**CBS domain-containing protein CBSX2, chloroplastic (CBSX2), Arabidopsis thaliana**

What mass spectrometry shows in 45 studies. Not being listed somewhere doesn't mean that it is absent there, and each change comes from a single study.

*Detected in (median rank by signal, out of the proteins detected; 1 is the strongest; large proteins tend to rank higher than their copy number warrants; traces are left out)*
• dry seed	#590 of 2800 (1 study)
• leaf	#850 of 2500 (15 studies, middle half 470 to 1100)
• seedling (Arabidopsis thaliana with Actinacidiphila cocklensis)	#990 of 2400 (1 study)
• seedling	#1300 of 3800 (18 studies, middle half 840 to 1600)
• shoot	#1300 of 4100 (4 studies, 880 to 2300)
• seedling (Arabidopsis thaliana with Actinacidiphila bryophytorum)	#1000 of 2400 (1 study)
• whole plant	#1500 of 4600 (5 studies, 250 to 1900)
• rosette	#1800 of 4600 (2 studies)
• leaf epidermis (Arabidopsis thaliana with Fusarium graminearum)	#1800 of 3600 (1 study)
• leaf epidermis	#2200 of 3700 (1 study)

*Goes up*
• combined high light and chilling stress (72 h) vs control conditions, in Col-0, in rosette leaves of Arabidopsis thaliana Col-0 plants: 1.8-fold (n=3)
• 24 h white light vs 0 h (etiolated), in whole seedlings of Arabidopsis thaliana Col-0 grown 3 days in the dark: 4.3-fold (n=3)
• 48 h white light vs 0 h (etiolated), in whole seedlings of Arabidopsis thaliana Col-0 grown 3 days in the dark: 6.1-fold (n=3)
• 72 h white light vs 0 h (etiolated), in whole seedlings of Arabidopsis thaliana Col-0 grown 3 days in the dark: 7.8-fold (n=3)
• 96 h white light vs 0 h (etiolated), in whole seedlings of Arabidopsis thaliana Col-0 grown 3 days in the dark: 8.1-fold (n=3)
• nitrogen starvation vs control with nitrogen, in atg7 knockout, in Arabidopsis thaliana plants: 1.7-fold (n=4)
• nitrogen starvation vs control with nitrogen, in atg8 nine-gene mutant, in Arabidopsis thaliana plants: 1.6-fold (n=4)

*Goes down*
• hypk-1 mutant vs wild type, in leaves of Arabidopsis thaliana plants: 2.4-fold (n=3)
• bpg2 mutant with heterozygous uS10c deletion vs wild type, in 3-day-old Arabidopsis thaliana seedlings: 2.7-fold (n=3)
• lincomycin vs untreated, in Col-0, in 6-day-old Arabidopsis thaliana Col-0 seedlings: 6.9-fold (n=3)
• lincomycin vs untreated, in gun1-102 mutant, in 6-day-old Arabidopsis thaliana gun1-102 mutant seedlings: 5.3-fold (n=3)
• var1-1 mutant vs wild type, at 22 °C, in whole Arabidopsis thaliana plants: 1.7-fold (n=3)

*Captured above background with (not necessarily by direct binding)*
• K48-linked tetraubiquitin pull-down vs monoubiquitin, in pull-downs from leaves of four-week-old Arabidopsis thaliana plants 24 h after inoculation with Pseudomonas syringae pv. maculicola ES4326: 2.1-fold (n=3)